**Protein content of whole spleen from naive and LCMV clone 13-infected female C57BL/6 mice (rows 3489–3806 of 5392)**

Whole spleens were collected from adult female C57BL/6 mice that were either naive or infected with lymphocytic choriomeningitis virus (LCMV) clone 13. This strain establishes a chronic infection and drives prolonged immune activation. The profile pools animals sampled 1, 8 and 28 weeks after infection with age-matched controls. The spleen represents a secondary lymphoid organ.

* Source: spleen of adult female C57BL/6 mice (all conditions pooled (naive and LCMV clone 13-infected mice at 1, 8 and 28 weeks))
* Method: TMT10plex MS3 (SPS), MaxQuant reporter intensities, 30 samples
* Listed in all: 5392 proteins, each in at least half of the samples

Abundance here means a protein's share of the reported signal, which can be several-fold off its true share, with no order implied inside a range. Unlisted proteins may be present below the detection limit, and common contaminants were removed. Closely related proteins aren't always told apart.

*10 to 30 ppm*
Aaas; Abcb10; Abitram; Adam17; Adipoq; Agrn; Ahcyl2; Alcam; Alg2; Angel2; App; Arhgap26; Arl3; Arl6ip1; Aspn; Atm; Azgp1; Bcas3; Brix1; Bysl; Calhm6; Ccdc9; Ccs; Cd151; Cd3g; Cd55; Cd72.
Cdh5; Cdk17; Cdk4; Cdk9; Cep350; Cetn3; Chm; Cln5; Clns1a; Cnot10; Cnot11; Cntrl; Cog3; Cog4; Colec12; Commd1; Commd2; Cpa3; Crat; Crebbp; Ctsw; Cul4a; Cwc15; Cyp4b1; Dbr1; Dcaf13; Dcaf7.
Ddx52; Ddx55; Ddx56; Dennd4c; Dhodh; Dhrs7b; Dmxl1; Dnaja4; Dok1; Dok2; Dpp8; Dr1; Dtd1; Ebp; Echdc1; Ehhadh; Eif4e2; Eipr1; Eps8; Epsti1; Ergic3; Exoc3l4; Faim; Fam177a1; Fbln1; Fbxo4; Fcgrt.
Fetub; Fibp; Fnta; Fut8; Fxr2; Galnt7; Gatd1; Gcc2; Get4; Git1; Gla; Gosr1; Grap; Gstm5; Gtf2e1; H2-T23; Heatr3; Hspbp1; Ifitm3; Igsf6; Ikbkg; Il18; Inhca; Inpp5k; Ints8; Irf4; Isg20l2.
Isy1; Itga5; Itgb7; Jpt2; Kgd4; Kif3b/Kif3c; Kif4; Kin; Klhdc4; Klkb1; Kpna1; Krt18; Kyat3; Lamtor2; Letmd1; Limd1; Lpcat1; Lrch4; Lrrc25; Lrrk2; Lsg1; Ltbp4; Ltn1; Lxn; Madd; Maob; Map1b.
Map4k5; Mavs; Mboat7; Mcpt4; Mdp1; Meaf6; Med12; Med6; Memo1; Mettl26; Mettl3; Mfn2; Mfsd10; Mrpl11; Mrpl13; Mrpl41; Mrps15; Mrps9; Mtm1; Mtmr1; Mtmr6; Mtnd5; Mtpap; Mvd; Myo1b; Naip2; Ncam1.
Nck2; Ndrg3; Ndufa2; Nemp1; Nenf; Nfatc1; Nfatc2ip; Nfkbie; Nle1; Noc3l; Nol6; Nsdhl; Nsrp1; Nt5c3b; Ntpcr; Nudt16l1; Nup43; P01638 (Ig kappa chain V-V region L6); Paip1; Parp4; Pawr; Paxbp1; Pdpr; Pex14; Pggt1b; Phf23; Pik3c2a.
Pin1; Pitpnm1; Plcb2; Plin1; Plin4; Plpp3; Poldip2; Ppox; Ppp1r12b; Prkra; Prpf38a; Prpf39; Prrc2a; Psmd10; Psmg1; Psph; Ptges2; Ptgis; Ptpra; Pycr3; Qtrt1; Rab24; Rab27a; Rab29; Rab3il1; Rab5b; Rad9a.
Rars2; Rbm34; Rbm42; Rbm5; Rbms1/Rbms3/Rbms2; Recql; Reg1; Renbp; Rexo4; Rfx1; Rfx5; Rnf14; Rps19bp1; Rrp7a; Rrp9; Rtf2; Sap130; Sap30bp; Scyl1; Scyl2; Sdf4; Sec16a; Selp; Serinc3; Serpind1; Serpinf1; Setd7.
Setdb1; Sh2d1a; Slc12a2; Slc12a7; Slco2a1; Smarcal1; Smtn; Sos1; Sp1; Srd5a3; Stat4; Stau1; Strn4; Sun1; Synj2bp; Synm; Taf6; Tamm41; Taok1; Tbc1d10b; Tbc1d10c; Tbc1d31; Tbce; Tbcel; Tbrg4; Tent4b/Tent4a; Them6.
Thoc5; Tle3/Tle1/Tle2/…; Tlk2; Tlr9; Tmem165; Tmem168; Tmx2; Tollip; Tom1; Top3b; Tor1aip2; Tor1b; Tor4a; Traf5; Trappc9; Trim34a; Trim47; Trim56; Triobp; Ttn; Tubgcp2; Tut7; Txnl4a; Ube2q1; Ubxn7; Uchl1; Ufm1.
Ugdh; Unc119b; Uros; Usp48; Utp23; Uvrag; Vps41; Vps51; Vti1b; Vwa1; Wdr46; Wdr70; Wdr76; Xrcc1; Ybx3; Yeats4; Ylpm1; Znf326; Znf706; Znf800; Zw10.